NCU04669 (DUF5923 domain-containing protein) in Neurospora crassa [Q1K6F5]

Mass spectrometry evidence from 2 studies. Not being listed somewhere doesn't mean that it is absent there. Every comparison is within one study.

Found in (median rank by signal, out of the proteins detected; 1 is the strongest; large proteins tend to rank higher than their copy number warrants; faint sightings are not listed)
- conidia — no. 300 of 3600 (1 study)
- mycelium — no. 1400 of 3600 (1 study)
- cultured cells — no. 2500 of 3600 (1 study)